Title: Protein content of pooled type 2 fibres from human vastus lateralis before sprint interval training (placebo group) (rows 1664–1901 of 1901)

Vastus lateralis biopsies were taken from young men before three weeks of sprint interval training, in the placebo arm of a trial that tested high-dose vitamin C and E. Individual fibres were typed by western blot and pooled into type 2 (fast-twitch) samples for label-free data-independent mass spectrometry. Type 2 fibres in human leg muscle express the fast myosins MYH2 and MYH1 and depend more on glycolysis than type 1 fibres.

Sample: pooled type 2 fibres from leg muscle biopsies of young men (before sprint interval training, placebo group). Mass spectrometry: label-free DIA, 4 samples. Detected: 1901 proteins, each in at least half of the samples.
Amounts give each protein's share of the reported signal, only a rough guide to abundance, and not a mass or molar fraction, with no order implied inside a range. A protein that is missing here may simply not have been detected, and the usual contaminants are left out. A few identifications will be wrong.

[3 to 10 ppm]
- ATP-binding cassette sub-family F member 2 (ABCF2)
- sn-1-specific diacylglycerol lipase ABHD11 (ABHD11)
- Actin-binding Rho-activating protein (ABRA)
- Isoform of P24752, Thiolase_N domain-containing protein (ACAT1)
- Acyl-coenzyme A thioesterase 1 (ACOT1)
- Prostatic acid phosphatase (ACP3)
- Actin-related protein 10 (ACTR10)
- Beta-adducin (ADD2)
- A-kinase anchor protein 1, mitochondrial (AKAP1)
- Alpha-aminoadipic semialdehyde dehydrogenase (ALDH7A1)
- Protein AMBP (AMBP)
- AMP deaminase 3 (AMPD3)
- Alpha-amylase 1 (AMY1A)
- Serum amyloid P-component (APCS)
- Apoptosis inhibitor 5 (API5)
- ADP-ribosylation factor 6 (ARF6)
- Ankyrin repeat and SOCS box protein 2 (ASB2)
- Argininosuccinate synthase (ASS1)
- Protein ATP1B4 (ATP1B4)
- Plasma membrane calcium-transporting ATPase 2 (ATP2B2)
- Uncharacterized protein C4orf54 (C4orf54)
- Uncharacterized protein C6orf136 (C6orf136)
- Caldesmon (CALD1)
- Caspase-3 (CASP3)
- Mitochondrial potassium channel (CCDC51)
- Copper chaperone for superoxide dismutase (CCS)
- Cyclin-dependent kinase 14 (CDK14)
- CDK5 regulatory subunit-associated protein 3 (CDK5RAP3)
- Coiled-coil-helix-coiled-coil-helix domain-containing protein 2 (CHCHD2)
- CLIP-associating protein 1 (CLASP1)
- Tetranectin (CLEC3B)
- Collagen alpha-1(XVIII) chain (COL18A1)
- Collagen alpha-6(VI) chain (COL6A6)
- COMM domain-containing protein 9 (COMMD9)
- Cytochrome c oxidase copper chaperone (COX17)
- Oxygen-dependent coproporphyrinogen-III oxidase, mitochondrial (CPOX)
- Catenin beta-1 (CTNNB1)
- Src substrate cortactin (CTTN)
- Death-associated protein kinase 2 (DAPK2)
- DDB1- and CUL4-associated factor 8 (DCAF8)
- DENN domain-containing protein 10 (DENND10)
- Density-regulated protein (DENR)
- Protein diaphanous homolog 1 (DIAPH1)
- Early endosome antigen 1 (EEA1)
- Eukaryotic elongation factor 2 kinase (EEF2K)
- Egl nine homolog 1 (EGLN1)
- Eukaryotic translation initiation factor 2 subunit 2 (EIF2S2)
- Eukaryotic translation initiation factor 4B (EIF4B)
- Eukaryotic translation initiation factor 4 gamma 2 (EIF4G2)
- ER membrane protein complex subunit 1 (EMC1)
- Bis(5'-adenosyl)-triphosphatase ENPP4 (ENPP4)
- Bifunctional epoxide hydrolase 2 (EPHX2)
- ERO1-like protein alpha (ERO1A)
- Exocyst complex component 4 (EXOC4)
- Coagulation factor XIII A chain (F13A1)
- Fibulin-5 (FBLN5)
- Flotillin-1 (FLOT1)
- RNA-binding protein FXR2 (FXR2)
- Lysosomal acid glucosylceramidase (GBA1)
- Guanylate-binding protein 2 (GBP2)
- Glutaryl-CoA dehydrogenase, mitochondrial (GCDH)
- Stalled ribosome sensor GCN1 (GCN1)
- Gamma-glutamyl hydrolase (GGH)
- Glycerol-3-phosphate acyltransferase 3 (GPAT3)
- Gasdermin-A (GSDMA)
- Glutathione synthetase (GSS)
- Histidine ammonia-lyase (HAL)
- Hemoglobin subunit zeta (HBZ)
- Probable E3 ubiquitin-protein ligase HERC4 (HERC4)
- Hepatocyte growth factor-regulated tyrosine kinase substrate (HGS)
- Porphobilinogen deaminase (HMBS)
- Homer protein homolog 2 (HOMER2)
- Heat shock 70 kDa protein 12B (HSPA12B)
- Hsp70-binding protein 1 (HSPBP1)
- Heat shock protein 105 kDa (HSPH1)
- Hydroxyacyl-thioester dehydratase type 2, mitochondrial (HTD2)
- Immunoglobulin-binding protein 1 (IGBP1)
- Interleukin enhancer-binding factor 2 (ILF2)
- Inosine triphosphate pyrophosphatase (ITPA)
- Kinesin light chain 1 (KLC1)
- Kinectin (KTN1)
- Leucine--tRNA ligase, cytoplasmic (LARS1)
- LIM and SH3 domain protein 1 (LASP1)
- LEM domain-containing protein 2 (LEMD2)
- VIP36-like protein (LMAN2L)
- m-AAA protease-interacting protein 1, mitochondrial (MAIP1)
- Mitofusin-2 (MFN2)
- Monoglyceride lipase (MGLL)
- Corrinoid adenosyltransferase MMAB (MMAB)
- ER membrane protein complex subunit 5 (MMGT1)
- Large ribosomal subunit protein mL44 (MRPL44)
- Large ribosomal subunit protein mL46 (MRPL46)
- Large ribosomal subunit protein uL29m (MRPL47)
- Small ribosomal subunit protein mS27 (MRPS27)
- Small ribosomal subunit protein mS31 (MRPS31)
- Metaxin-1 (MTX1)
- Unconventional myosin-XVIIIb (MYO18B)
- NEDD8-activating enzyme E1 regulatory subunit (NAE1)
- Asparaginyl-tRNA synthetase (NARS2)
- F-box only protein 50 (NCCRP1)
- NADH dehydrogenase [ubiquinone] 1 alpha subcomplex subunit 3 (NDUFA3)
- NADH dehydrogenase (ubiquinone) complex I, assembly factor 6 (NDUFAF6)
- NADH dehydrogenase [ubiquinone] 1 beta subcomplex subunit 6 (NDUFB6)
- NADH dehydrogenase [ubiquinone] 1 subunit C1, mitochondrial (NDUFC1)
- Ubiquitin-like protein NEDD8 (NEDD8)
- Serine/threonine-protein kinase Nek9 (NEK9)
- Cysteine desulfurase (NFS1)
- Neurolysin, mitochondrial (NLN)
- Nardilysin (NRDC)
- Neuropilin-1 (NRP1)
- 5'-nucleotidase domain-containing protein 1 (NT5DC1)
- Cytosolic Fe-S cluster assembly factor NUBP2 (NUBP2)
- Nuclear pore complex protein Nup98-Nup96 (NUP98)
- Oxysterol-binding protein-related protein 9 (OSBPL9)
- 3-oxoacyl-[acyl-carrier-protein] synthase, mitochondrial (OXSM)
- Serine/threonine-protein kinase PAK 1 (PAK1)
- Prefoldin subunit 4 (PFDN4)
- Phosphopentomutase (PGM2)
- PITH domain-containing protein 1 (PITHD1)
- Perilipin-5 (PLIN5)
- Serine/threonine-protein phosphatase 6 regulatory subunit 2 (PPP6R2)
- Serine/threonine-protein phosphatase 6 regulatory subunit 3 (PPP6R3)
- cAMP-dependent protein kinase catalytic subunit beta (PRKACB)
- DNA-dependent protein kinase catalytic subunit (PRKDC)
- Pre-mRNA-processing factor 19 (PRPF19)
- Pre-mRNA-processing-splicing factor 8 (PRPF8)
- 26S proteasome non-ATPase regulatory subunit 9 (PSMD9)
- Small ribosomal subunit protein mS39 (PTCD3)
- Geranylgeranyl transferase type-2 subunit alpha (RABGGTA)
- Geranylgeranyl transferase type-2 subunit beta (RABGGTB)
- UV excision repair protein RAD23 homolog A (RAD23A)
- E3 SUMO-protein ligase RanBP2 (RANBP2)
- Histone-binding protein RBBP7 (RBBP7)
- RNA-binding motif protein, X chromosome (RBMX/RBMXL1)
- Mitochondrial Rho GTPase 1 (RHOT1)
- RNA-binding protein RO60 (RO60)
- Large ribosomal subunit protein uL16 (RPL10)
- Large ribosomal subunit protein eL20 (RPL18A)
- Ribosomal protein uL3-like (RPL3L)
- Large ribosomal subunit protein uL2 (RPL8)
- Small ribosomal subunit protein uS17 (RPS11)
- Small ribosomal subunit protein uS11 (RPS14)
- Small ribosomal subunit protein uS7 (RPS5)
- Small ribosomal subunit protein eS8 (RPS8)
- Protein S100-A16 (S100A16)
- Sec1 family domain-containing protein 1 (SCFD1)
- Epimerase family protein SDR39U1 (SDR39U1)
- Protein transport protein Sec24B (SEC24B)
- Nucleoporin SEH1 (SEH1L)
- Selenide, water dikinase 1 (SEPHS1)
- Splicing factor 3B subunit 1 (SF3B1)
- Splicing factor, proline- and glutamine-rich (SFPQ)
- Sideroflexin-1 (SFXN1)
- Serine hydroxymethyltransferase, cytosolic (SHMT1)
- Serine hydroxymethyltransferase, mitochondrial (SHMT2)
- Superkiller complex protein 3 (SKIC3)
- Neutral amino acid transporter A (SLC1A4)
- SLC35A4 upstream open reading frame protein (SLC35A4)
- Choline transporter-like protein 2 (SLC44A2)
- N-lysine methyltransferase SMYD2 (SMYD2)
- Protein-lysine N-trimethyltransferase SMYD5 (SMYD5)
- Small nuclear ribonucleoprotein-associated proteins B and B' (SNRPB/SNRPN)
- Sorting nexin-12 (SNX12)
- Sorting nexin-6 (SNX6)
- Steroid receptor RNA activator 1 (SRA1)
- Serine/threonine-protein kinase 38-like (STK38L)
- Stomatin-like protein 2, mitochondrial (STOML2)
- Dolichyl-diphosphooligosaccharide--protein glycosyltransferase subunit STT3B (STT3B)
- Nesprin-1 (SYNE1)
- Complex I assembly factor TIMMDC1, mitochondrial (TIMMDC1)
- Triokinase/FMN cyclase (TKFC)
- Transketolase (TKT)
- Transmembrane 9 superfamily member 3 (TM9SF3)
- Transmembrane protein 70, mitochondrial (TMEM70)
- Trafficking protein particle complex subunit 3 (TRAPPC3)
- Transcription intermediary factor 1-beta (TRIM28)
- UDP-N-acetylhexosamine pyrophosphorylase (UAP1)
- NEDD8-conjugating enzyme UBE2F (UBE2F)
- E3 ubiquitin-protein ligase UBR3 (UBR3)
- E3 ubiquitin-protein ligase UBR4 (UBR4)
- UBX domain-containing protein 6 (UBXN6)
- UDP-glucose:glycoprotein glucosyltransferase 1 (UGGT1)
- Ubiquitin carboxyl-terminal hydrolase 13 (USP13)
- Synaptic vesicle membrane protein VAT-1 homolog (VAT1)
- Vacuolar protein sorting-associated protein 26A (VPS26A)
- Exportin-7 (XPO7)
- 14-3-3 protein theta (YWHAQ)
- CAAX prenyl protease 1 homolog (ZMPSTE24)
- Protein zyg-11 homolog B (ZYG11B)
- Zinc finger ZZ-type and EF-hand domain-containing protein 1 (ZZEF1)

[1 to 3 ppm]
- Arf-GAP domain and FG repeat-containing protein 1 (AGFG1)
- Alkyldihydroxyacetonephosphate synthase, peroxisomal (AGPS)
- A-kinase anchor protein 12 (AKAP12)
- Ankyrin repeat domain-containing protein 1 (ANKRD1)
- Actin-related protein 2/3 complex subunit 1A (ARPC1A)
- Actin-related protein 2/3 complex subunit 4 (ARPC4)
- Complement component C6 (C6)
- Anamorsin (CIAPIN1)
- Coatomer subunit gamma-1 (COPG1)
- Delta(24)-sterol reductase (DHCR24)
- Selenocysteine-specific elongation factor (EEFSEC)
- Electron transfer flavoprotein regulatory factor 1 (ETFRF1)
- Constitutive coactivator of PPAR-gamma-like protein 1 (FAM120A)
- Fatty acid synthase (FASN)
- GMP reductase 2 (GMPR2)
- Guanine nucleotide-binding protein G(s) subunit alpha isoforms short (GNAS)
- GrpE protein homolog 1, mitochondrial (GRPEL1)
- Glutathione S-transferase Mu 4 (GSTM4)
- Hemoglobin subunit theta-1 (HBQ1)
- E3 ubiquitin-protein ligase HECTD1 (HECTD1)
- HIG1 domain family member 1A, mitochondrial (HIGD1A)
- HLA class I histocompatibility antigen, A alpha chain (HLA-A)
- Heterochromatin protein 1-binding protein 3 (HP1BP3)
- Hypoxia up-regulated protein 1 (HYOU1)
- LanC-like protein 2 (LANCL2)
- Phospholysine phosphohistidine inorganic pyrophosphate phosphatase (LHPP)
- Protein mago nashi homolog (MAGOH/MAGOHB)
- Methionine aminopeptidase 1 (METAP1)
- Cytosolic purine 5'-nucleotidase (NT5C2)
- Prolyl 4-hydroxylase subunit alpha-1 (P4HA1)
- InaD-like protein (PATJ)
- Myeloblastin (PRTN3)
- Paraspeckle component 1 (PSPC1)
- Chaperone Ric-8A (RIC8A)
- Small ribosomal subunit protein uS12 (RPS23)
- Small ribosomal subunit protein eS6 (RPS6)
- SUMO-activating enzyme subunit 1 (SAE1)
- Sodium channel protein type 4 subunit alpha (SCN4A)
- Serpin B7 (SERPINB7)
- Protein SPT2 homolog (SPTY2D1)
- Y-box-binding protein 1 (YBX1)

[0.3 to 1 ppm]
- Complement component C8 beta chain (C8B)
- Mannose-1-phosphate guanylyltransferase regulatory subunit alpha (GMPPA)
- Gephyrin (GPHN)
- Involucrin (IVL)
- Mitochondrial fission factor (MFF)
- RNA cytosine C(5)-methyltransferase NSUN2 (NSUN2)

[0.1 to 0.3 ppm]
- Methyl-CpG-binding protein 2 (MECP2)